Proteins in small extracellular vesicles released by polarized dog kidney MDCK cells (1 to 391 of 783)

MDCK is a dog kidney epithelial line that forms a polarized monolayer with distinct apical and basolateral surfaces when grown on permeable culture inserts. Serum-free medium was collected from both sides. Small extracellular vesicles were isolated from it by removing cells, debris and larger vesicles with stepwise centrifugation and 0.22-µm filtration, then pelleting at high speed by ultracentrifugation. Material from the apical and basolateral sides is combined here.

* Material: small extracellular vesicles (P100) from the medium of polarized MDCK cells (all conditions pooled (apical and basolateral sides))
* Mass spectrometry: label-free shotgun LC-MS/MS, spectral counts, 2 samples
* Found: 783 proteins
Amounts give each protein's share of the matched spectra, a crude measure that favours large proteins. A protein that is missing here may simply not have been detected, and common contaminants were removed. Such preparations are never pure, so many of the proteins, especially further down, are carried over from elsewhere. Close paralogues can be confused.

1. HSPG2 Basement membrane-specific heparan sulfate proteoglycan core protein	3.2%
2. FN1 Fibronectin	2.6%
3. CLU Clusterin	2.1%
4. AGRN Agrin	2%
5. THBS1 Thrombospondin-1	1.9%
6. LAMA5 Laminin subunit alpha-5	1.3%
7. RPS27A Ubiquitin-ribosomal protein eS31 fusion protein	1.1%
8. PTGFRN Prostaglandin F2 receptor negative regulator	0.99%
9. PDCD6IP Programmed cell death 6-interacting protein	0.96%
10. LAMC1 Laminin subunit gamma-1	0.96%
11. LTBP1 Latent-transforming growth factor beta-binding protein 1	0.92%
12. COL18A1 Collagen alpha-1(XVIII) chain	0.88%
13. LOC119873859 Heat shock cognate 71 kDa protein	0.83%
14. ACTB Actin, cytoplasmic 1	0.83%
15. PLEC Plectin	0.82%
16. KRT8 Keratin, type II cytoskeletal 8	0.82%
17. MYH9 Myosin-9	0.78%
18. LMNA Prelamin-A/C	0.67%
19. ADAM10 Disintegrin and metalloproteinase domain-containing protein 10	0.65%
20. H2BC15 Histone H2B	0.64%
21. LAMB1 Laminin subunit beta-1	0.62%
22. AHNAK AHNAK nucleoprotein	0.61%
23. PKM Multifunctional fusion protein	0.6%
24. CANT1 Galectin-3-binding protein	0.59%
25. MMP9 Matrix metalloproteinase-9	0.57%
26. CCN1 CCN family member 1	0.53%
27. ANXA2 Annexin A2	0.53%
28. GAPDH Glyceraldehyde-3-phosphate dehydrogenase	0.53%
29. VIM Vimentin	0.52%
30. FST Follistatin	0.52%
31. MVP Major vault protein	0.5%
32. PGK1 Phosphoglycerate kinase	0.47%
33. ITGB1 Integrin beta	0.46%
34. FLNA Filamin A	0.45%
35. YWHAZ Tyrosine 3-monooxygenase/tryptophan 5-monooxygenase activation protein zeta	0.44%
36. TCN2 Transcobalamin-2	0.44%
37. ATP1A1 Sodium/potassium-transporting ATPase subunit alpha-1	0.43%
38. NHERF1 Na(+)/H(+) exchange regulatory cofactor NHE-RF	0.42%
39. A0A8C0NWG6 H15 domain-containing protein	0.42%
40. STC1 Stanniocalcin-1	0.41%
41. LOXL2 Lysyl oxidase homolog	0.41%
42. TLN1 Talin 1	0.39%
43. ANXA1 Annexin	0.39%
44. TAGLN2 Transgelin	0.39%
45. VCP Transitional endoplasmic reticulum ATPase	0.38%
46. ENO1 phosphopyruvate hydratase	0.38%
47. RAPGEFL1 Insulin-like growth factor-binding protein 4	0.38%
48. IGFBP7 Insulin-like growth factor-binding protein 7	0.38%
49. A0A8C0S8X9 Solute carrier family 29 member 1 (Augustine blood group)	0.37%
50. A0A8C0TFJ8 T-complex protein 1 subunit theta	0.37%
51. LOC119877302 Syndecan binding protein	0.36%
52. VCL Vinculin	0.35%
53. BCAM Basal cell adhesion molecule	0.34%
54. A0A8C0RP51 Fibronectin	0.34%
55. LOC102153873 Elongation factor 1-alpha	0.33%
56. LAMA3 Laminin subunit alpha-3	0.33%
57. ALDOA Fructose-bisphosphate aldolase	0.33%
58. PODN Podocan	0.33%
59. TUBB4B Tubulin beta chain	0.32%
60. COL5A2 Collagen type V alpha 2 chain	0.32%
61. SLIT3 Slit homolog 3 protein	0.31%
62. EZR Ezrin	0.31%
63. A0A8C0S2C7 Integrin alpha-V	0.3%
64. ALDH1A1 aldehyde dehydrogenase (NAD(+))	0.3%
65. EEF2 Elongation factor 2	0.3%
66. CTNNA1 Catenin alpha-1	0.3%
67. SFN Stratifin	0.29%
68. LOC609365 Membrane cofactor protein	0.29%
69. HNRNPK Heterogeneous nuclear ribonucleoprotein K	0.29%
70. A0A8C0SCE1 Epithelial cell adhesion molecule	0.28%
71. FASN Fatty acid synthase	0.28%
72. H3-3A H3.3 histone A	0.28%
73. PRDX1 thioredoxin-dependent peroxiredoxin	0.28%
74. CCT4 T-complex protein 1 subunit delta	0.27%
75. KRT18 Keratin 18	0.26%
76. MTHFD1 C-1-tetrahydrofolate synthase, cytoplasmic	0.26%
77. ITGB3 Integrin beta	0.26%
78. MSN Moesin	0.26%
79. LMNB1 Lamin B1	0.25%
80. IST1 IST1 homolog	0.25%
81. H2AX Histone H2A	0.25%
82. FLT1 Vascular endothelial growth factor receptor 1	0.24%
83. CLTC Clathrin heavy chain	0.24%
84. CCT5 T-complex protein 1 subunit epsilon	0.24%
85. RPS11 Small ribosomal subunit protein uS17	0.24%
86. NCL Nucleolin	0.24%
87. A0A8C0PHC3 Secreted phosphoprotein 1	0.24%
88. CCT3 T-complex protein 1 subunit gamma	0.23%
89. FRAS1 Extracellular matrix organizing protein FRAS1	0.23%
90. LOC119867697 Histone H4	0.23%
91. beta APP Amyloid-beta A4 protein	0.23%
92. RPS2 Small ribosomal subunit protein uS5	0.23%
93. NUCB1 Nucleobindin-1	0.23%
94. DDX17 RNA helicase	0.23%
95. YWHAG Tyrosine 3-monooxygenase/tryptophan 5-monooxygenase activation protein gamma	0.22%
96. DNAJC3 DnaJ homolog subfamily C member 3	0.22%
97. HSP90AA1 Heat shock protein 90 alpha family class A member 1	0.22%
98. LDHA L-lactate dehydrogenase	0.21%
99. A0A8C0Q310 Milk fat globule EGF and factor V/VIII domain containing	0.21%
100. ADAM9 ADAM metallopeptidase domain 9	0.21%
101. SCP2 Sterol carrier protein 2	0.21%
102. TPI1 Triosephosphate isomerase	0.21%
103. ITGA2 Integrin alpha-2	0.21%
104. ACLY ATP-citrate synthase	0.21%
105. LOC102153978 ADF-H domain-containing protein	0.21%
106. PSAP Prosaposin	0.21%
107. A0A8C0QCW8 Macrophage-capping protein	0.21%
108. A0A8C0SH89 Annexin	0.21%
109. HNRNPA2B1 Heterogeneous nuclear ribonucleoproteins A2/B1	0.21%
110. LOC100686930 T-complex protein 1 subunit beta	0.2%
111. UPP1 Uridine phosphorylase 1	0.2%
112. LOC119876513 T-complex protein 1 subunit eta	0.2%
113. DYNC1H1 Cytoplasmic dynein 1 heavy chain 1	0.2%
114. CHMP4B Charged multivesicular body protein 4B	0.19%
115. VCAN Versican core protein	0.19%
116. Q867A2 Laminin subunit gamma-2	0.19%
117. MACROH2A1 Core histone macro-H2A	0.19%
118. A0A8C0TNL8 Proteasome subunit alpha type	0.19%
119. HNRNPL Heteroous nuclear ribonucleoprotein L	0.19%
120. JUP Junction plakoglobin	0.19%
121. LAMB3 Laminin subunit beta-3	0.19%
122. HNRNPA1 Heteroous nuclear ribonucleoprotein A1	0.19%
123. UBA1 Ubiquitin-like modifier-activating enzyme 1	0.18%
124. STOM Stomatin	0.18%
125. LAMB2 Laminin subunit beta 2	0.18%
126. A0A8C0NZR7 Fibronectin	0.18%
127. A0A8C0P808 Peptidyl-prolyl cis-trans isomerase	0.18%
128. A0A8C0YUV5 Multimerin-2	0.18%
129. EML4 Echinoderm microtubule-associated protein-like 4	0.18%
130. LOC100856299 60S ribosomal protein L6	0.18%
131. CA2 Carbonic anhydrase	0.18%
132. TCP1 T-complex protein 1 subunit alpha	0.17%
133. RPS8 40S ribosomal protein S8	0.17%
134. SDC4 Syndecan 4	0.17%
135. TSPAN8 Tetraspanin	0.17%
136. COL4A2 Collagen type IV alpha 2 chain	0.17%
137. LOXL1 protein-lysine 6-oxidase	0.17%
138. LOC476816 Folate receptor-like domain-containing protein	0.16%
139. GLG1 Golgi apparatus protein 1	0.16%
140. HNRNPC RRM domain-containing protein	0.16%
141. TES Testin	0.16%
142. NPM1 Nucleophosmin	0.16%
143. CCT6A Chaperonin containing TCP1 subunit 6A	0.16%
144. HNRNPD Heteroous nuclear ribonucleoprotein D like	0.16%
145. F11R Junctional adhesion molecule A	0.16%
146. LSR Lipolysis stimulated lipoprotein receptor	0.16%
147. LOC119881714 ST13 Hsp70 interacting protein	0.15%
148. GGT1 Glutathione hydrolase	0.15%
149. SFPQ Splicing factor proline and glutamine rich	0.15%
150. YWHAQ 14-3-3 protein theta	0.15%
151. GPRC5C G protein-coupled receptor class C group 5 member C	0.15%
152. TKT transketolase	0.15%
153. RAB5B small monomeric GTPase	0.15%
154. CALM3 EF-hand calcium-binding domain-containing protein 11	0.15%
155. LOC479600 Catenin beta interacting protein 1	0.15%
156. DLA-88 DLA class I alpha chain	0.15%
157. LOC119877044 60S ribosomal protein L7a	0.15%
158. RPS3A Small ribosomal subunit protein eS1	0.15%
159. CRACD Bifunctional phosphoribosylaminoimidazole carboxylase/phosphoribosylaminoimidazole succinocarboxamide synthetase	0.15%
160. SRSF6 Serine and arginine rich splicing factor 6	0.15%
161. A0A8C0MAS3 Periplakin	0.15%
162. GPC1 Glypican-1	0.15%
163. CDC42 Cell division control protein 42 homolog	0.15%
164. CD63 CD63 antigen	0.15%
165. A0A8C0QHA6 14-3-3 domain-containing protein	0.15%
166. RAC1 Ras-related C3 botulinum toxin substrate 1	0.15%
167. CLTA Clathrin light chain	0.15%
168. LOC119870132 Large ribosomal subunit protein eL28	0.15%
169. IQGAP1 Ras GTPase-activating-like protein IQGAP1	0.14%
170. CPM Carboxypeptidase M	0.14%
171. RPL7 Large ribosomal subunit protein uL30	0.14%
172. GNAI3 G protein subunit alpha i3	0.14%
173. BSG Basigin	0.14%
174. CTSB Cathepsin B	0.14%
175. A0A8C0N3Q9 Proteasome subunit alpha type-6	0.14%
176. LGALS3 Galectin-3	0.14%
177. A0A8P0NCW9 Ladinin 1	0.14%
178. RAP1A small monomeric GTPase	0.14%
179. SNCG Gamma-synuclein	0.14%
180. MET Hepatocyte growth factor receptor	0.14%
181. TPM4 Ras-related protein SEC4	0.14%
182. RPS3 Small ribosomal subunit protein uS3	0.13%
183. PSMB6 Proteasome subunit beta	0.13%
184. TOP1 DNA topoisomerase I	0.13%
185. PLXNB2 Plexin-B2	0.13%
186. S100A8 S100 calcium binding protein A8	0.13%
187. CTSD Cathepsin D	0.13%
188. L1CAM Neural cell adhesion molecule L1	0.13%
189. HNRNPM Heterogeneous nuclear ribonucleoprotein M	0.13%
190. A0A8C0N3K8 RNA-binding S4 domain-containing protein	0.13%
191. MYL6 Myosin light chain 6	0.13%
192. RPL3 Large ribosomal subunit protein uL3	0.13%
193. CFI Complement factor I	0.13%
194. AKAP12 A-kinase anchoring protein 12	0.13%
195. ELOB Elongin-B	0.13%
196. EPRS1 Bifunctional glutamate/proline--tRNA ligase	0.13%
197. A0A8C0M7W9 Spectrin alpha chain, non-erythrocytic 1	0.13%
198. PSMA5 Proteasome subunit alpha type	0.13%
199. FBLN1 Fibulin-1	0.13%
200. SARNP SAP domain-containing ribonucleoprotein	0.13%
201. CAV1 Caveolin-1	0.12%
202. LASP1 LIM and SH3 domain protein 1	0.12%
203. SLC12A2 Solute carrier family 12 member 2	0.12%
204. SERBP1 SERPINE1 mRNA binding protein 1	0.12%
205. CAP1 Adenylyl cyclase-associated protein	0.12%
206. PSMA2 Proteasome subunit alpha type	0.12%
207. LOC119881680 Heterogeneous nuclear ribonucleoprotein A3	0.12%
208. H2BC21 Histone H2B	0.12%
209. RACK1 Small ribosomal subunit protein RACK1	0.12%
210. MYO1D Unconventional myosin-Id	0.12%
211. GOLM1 Golgi membrane protein 1	0.11%
212. A0A8C0LXN9 Annexin	0.11%
213. EEF1G Elongation factor 1-gamma	0.11%
214. ADIRF Adiposis regulatory factor	0.11%
215. HSPA1 Heat shock 70 kDa protein 1	0.11%
216. CHMP2A Charged multivesicular body protein 2A	0.11%
217. PARK7 Parkinson disease protein 7 homolog	0.11%
218. TSG101 Tumor susceptibility 101	0.11%
219. RPL4 Large ribosomal subunit protein uL4	0.11%
220. FARP1 FERM, ARHGEF and pleckstrin domain-containing protein 1	0.11%
221. PODXL Podocalyxin	0.11%
222. HMGB1 High mobility group protein B1	0.11%
223. TINAGL1 Tubulointerstitial nephritis antigen like 1	0.11%
224. LOC608750 Large ribosomal subunit protein uL18	0.11%
225. ITGA6 Integrin alpha-6	0.11%
226. RAB11A Ras-related protein Rab-11A	0.1%
227. THRAP3 Thyroid hormone receptor associated protein 3	0.1%
228. COL5A1 Collagen type V alpha 1 chain	0.1%
229. ITGB4 Integrin beta	0.1%
230. NTN4 Netrin-4	0.1%
231. CTNND1 Catenin delta 1	0.1%
232. MUC1 Mucin-1	0.1%
233. RPL34 Large ribosomal subunit protein eL34	0.1%
234. A0A8C0SB88 Protein S100	0.1%
235. RAB5C Ras-related protein Rab-5C	0.1%
236. ADAMTS1 ADAM metallopeptidase with thrombospondin type 1 motif 1	0.098%
237. SRSF3 Serine/arginine-rich splicing factor 3	0.098%
238. A0A8C0N1X1 Laminin subunit alpha-5	0.096%
239. SLC44A2 Choline transporter-like protein 2	0.096%
240. CDH1 Cadherin-1	0.096%
241. A0A8C0RQ33 Anion exchange protein	0.096%
242. LRP1 Prolow-density lipoprotein receptor-related protein 1	0.096%
243. MYH10 Myosin-10	0.094%
244. DPP4 Dipeptidyl peptidase 4	0.094%
245. BAIAP2 BAR/IMD domain-containing adapter protein 2	0.094%
246. RPS18 Small ribosomal subunit protein uS13	0.094%
247. BROX BRO1 domain-containing protein BROX	0.094%
248. PCBP1 Poly(rC) binding protein 1	0.094%
249. EIF2S1 Eukaryotic translation initiation factor 2 subunit 1	0.094%
250. MYO1C Unconventional myosin-Ic	0.094%
251. FUBP1 Far upstream element-binding protein 1	0.094%
252. NDRG1 N-myc downstream regulated 1	0.094%
253. EIF5A Eukaryotic translation initiation factor 5A	0.094%
254. PEBP1 Phosphatidylethanolamine-binding protein 1	0.092%
255. ACO1 Cytoplasmic aconitate hydratase	0.092%
256. RPL13 60S ribosomal protein L13	0.092%
257. SRI Sorcin	0.092%
258. SRSF1 Serine/arginine-rich splicing factor 1	0.092%
259. TGFBI Transforming growth factor-beta-induced protein ig-h3	0.092%
260. CTNNB1 Catenin beta-1	0.092%
261. LOC119864970 Insulin-like growth factor-binding protein 2	0.092%
262. RAB1A Ras-related protein Rab-1A	0.09%
263. RPL18 Large ribosomal subunit protein eL18	0.09%
264. LOC119876172 Ribosomal protein S21	0.09%
265. ATP6AP2 Renin receptor	0.09%
266. RPS9 Small ribosomal subunit protein uS4	0.09%
267. LOC608573 14-3-3 protein epsilon	0.09%
268. SEMA3E Semaphorin 3E	0.09%
269. HP1BP3 Heterochromatin protein 1-binding protein 3	0.088%
270. MYOF Myoferlin	0.088%
271. C1S Complement C1s subcomponent	0.088%
272. A0A8I3NBV3 Proteasome 20S subunit alpha 7	0.088%
273. GDI2 Rab GDP dissociation inhibitor beta	0.088%
274. SLC1A5 Amino acid transporter	0.088%
275. CTSZ Cathepsin Z	0.088%
276. CYFIP1 Cytoplasmic FMR1-interacting protein	0.088%
277. A0A8C0NWZ3 Monocarboxylate transporter 1	0.088%
278. ITGA3 Integrin subunit alpha 3	0.088%
279. PTK7 Inactive tyrosine-protein kinase 7	0.088%
280. RNH1 Ribonuclease/angiogenin inhibitor 1	0.086%
281. HGS Hepatocyte growth factor-regulated tyrosine kinase substrate	0.085%
282. TTYH3 Protein tweety homolog	0.085%
283. TALDO1 Transaldolase	0.085%
284. FAT1 FAT atypical cadherin 1	0.085%
285. PSMD3 26S proteasome non-ATPase regulatory subunit 3	0.084%
286. GNAS Guanine nucleotide-binding protein G(s) subunit alpha	0.083%
287. CLIC4 Chloride intracellular channel protein	0.083%
288. FKBP4 peptidylprolyl isomerase	0.083%
289. LOC119875993 MARCKS-related protein	0.083%
290. PFN1 Profilin	0.083%
291. SEMA3F Semaphorin 3F	0.083%
292. RRAS2 RAS related 2	0.081%
293. LOC106558887 Large ribosomal subunit protein uL23	0.081%
294. CDH3 Cadherin 3	0.081%
295. RPL35A Large ribosomal subunit protein eL33	0.081%
296. ITM2B Integral membrane protein 2	0.081%
297. AHCY Adenosylhomocysteinase	0.081%
298. SEMA4B Semaphorin-4B	0.081%
299. WDR1 WD repeat-containing protein 1	0.079%
300. ILF3 Interleukin enhancer binding factor 3	0.079%
301. PTBP1 Polypyrimidine tract-binding protein 1	0.079%
302. SH3GL1 Endophilin-A2	0.079%
303. AP2B1 AP complex subunit beta	0.079%
304. HNRNPU Heterogeneous nuclear ribonucleoprotein U	0.077%
305. STIP1 Stress-induced-phosphoprotein 1	0.077%
306. RAN GTP-binding nuclear protein Ran	0.077%
307. RPS6 40S ribosomal protein S6	0.077%
308. SRRT Serrate RNA effector molecule homolog	0.077%
309. RPS12 40S ribosomal protein S12	0.077%
310. RHOA Transforming protein RhoA	0.077%
311. EPHB2 Ephrin type-B receptor 2	0.077%
312. CCDC80 Coiled-coil domain-containing protein 80	0.077%
313. DNAJA2 DnaJ homolog subfamily A member 2	0.077%
314. EIF4A1 RNA helicase	0.077%
315. LOC119875938 Retinoic acid early-inducible protein 1 domain-containing protein	0.075%
316. ALDH1L1 10-formyltetrahydrofolate dehydrogenase	0.075%
317. H1-4 H1.4 linker histone, cluster member	0.075%
318. A0A8C0THS5 Epidermal growth factor receptor kinase substrate 8	0.075%
319. VPS4B vesicle-fusing ATPase	0.075%
320. LOC119866711 RNA binding motif protein X-linked	0.075%
321. FBLN5 Fibulin-5	0.075%
322. LOX Lysyl oxidase homolog	0.075%
323. LOC476006 Glutathione S-transferase P	0.075%
324. YWHAB Tyrosine 3-monooxygenase/tryptophan 5-monooxygenase activation protein beta	0.075%
325. ITGA1 Integrin alpha-1	0.075%
326. HSP90B1 Endoplasmin	0.073%
327. DPYSL2 Dihydropyrimidinase-related protein 2	0.073%
328. PCSK5 Proprotein convertase subtilisin/kexin type 5	0.073%
329. RPL13A Large ribosomal subunit protein uL13	0.073%
330. ELAVL1 ELAV-like protein	0.073%
331. LMAN2 Vesicular integral-membrane protein VIP36	0.073%
332. A0A8C0PPA9 F-actin-capping protein subunit beta	0.073%
333. PSMB1 Proteasome subunit beta	0.071%
334. HSPA5 Endoplasmic reticulum chaperone BIP	0.071%
335. CORO1C Coronin	0.071%
336. MYO1B Unconventional myosin-Ib	0.071%
337. H1-0 Histone H1.0	0.071%
338. GRN Progranulin	0.071%
339. CNP 2',3'-cyclic-nucleotide 3'-phosphodiesterase	0.071%
340. A0A8C0Z1L4 PWWP domain-containing protein	0.071%
341. A0A8C0YVG8 Coronin	0.071%
342. PLSCR1 Phospholipid scramblase 1	0.071%
343. TUBA4A Tubulin alpha chain	0.071%
344. VASN Vasorin	0.071%
345. EWSR1 RNA-binding protein EWS	0.071%
346. PRPF8 Pre-mRNA-processing-splicing factor 8	0.069%
347. NPC1L1 Niemann-Pick C1-like 1 protein	0.069%
348. MYO6 Unconventional myosin-VI	0.069%
349. LDHB L-lactate dehydrogenase	0.069%
350. ADGRG1 Adhesion G-protein coupled receptor G1	0.069%
351. KPNB1 Importin subunit beta-1	0.069%
352. SND1 Staphylococcal nuclease domain-containing protein	0.069%
353. ANXA4 Annexin A4	0.069%
354. RPL12 Large ribosomal subunit protein uL11	0.069%
355. NACA Nascent polypeptide associated complex subunit alpha	0.069%
356. PACSIN2 Protein kinase C and casein kinase substrate in neurons 2	0.069%
357. EHD4 EH domain containing 4	0.069%
358. RPS14 Small ribosomal subunit protein uS11	0.067%
359. ACTR3 Actin related protein 3	0.067%
360. EIF3A Eukaryotic translation initiation factor 3 subunit A	0.067%
361. RDX Radixin	0.067%
362. ARF3 ARF GTPase 3	0.067%
363. IGSF8 Immunoglobulin superfamily member 8	0.067%
364. DAG1 Dystroglycan 1	0.067%
365. FSTL1 Follistatin-related protein 1	0.067%
366. PSMB5 Proteasome subunit beta	0.065%
367. GARS1 Glycine--tRNA ligase	0.065%
368. CEACAM1 CEA cell adhesion molecule 1	0.065%
369. PSMC2 26S proteasome regulatory subunit 7	0.065%
370. FLNB Filamin B	0.065%
371. HNRNPUL2 Heterogeneous nuclear ribonucleoprotein U-like protein 2	0.065%
372. LOC119871403 Large ribosomal subunit protein uL22	0.065%
373. CRIM1 Cysteine-rich motor neuron 1 protein	0.065%
374. MDH1 Malate dehydrogenase 1	0.065%
375. NPC2 NPC intracellular cholesterol transporter 2	0.065%
376. EDN1 Endothelin-1	0.065%
377. ANGPTL4 Angiopoietin like 4	0.065%
378. CD82 CD82 antigen	0.065%
379. RPL14 Large ribosomal subunit protein eL14	0.065%
380. YWHAH Tyrosine 3-monooxygenase/tryptophan 5-monooxygenase activation protein eta	0.065%
381. GNB2 G protein subunit beta 2	0.065%
382. A0A8C0NVM0 Thioredoxin	0.065%
383. PA2G4 Proliferation-associated protein 2G4	0.065%
384. H1-5 H1.5 linker histone, cluster member	0.063%
385. GALNT2 Polypeptide N-acetylgalactosaminyltransferase	0.063%
386. LOC479011 CSD domain-containing protein	0.063%
387. LOC609748 10 kDa heat shock protein, mitochondrial	0.063%
388. TM9SF3 Transmembrane 9 superfamily member	0.063%
389. DNAJA1 DnaJ homolog subfamily A member 1	0.063%
390. G6PD Glucose-6-phosphate 1-dehydrogenase	0.063%
391. CAPN2 Calpain-2 catalytic subunit	0.063%

Secreted basement-membrane and matrix proteins lead the list, including perlecan (HSPG2), fibronectin, agrin, laminin chains and collagen XVIII. Such proteins commonly co-sediment in ultracentrifugation pellets, so this is a crude vesicle preparation rather than purified exosomes. Proteins typical of small vesicles are also well represented, including ALIX (PDCD6IP), PTGFRN, ADAM10, syntenin, MFGE8 and integrin beta-1.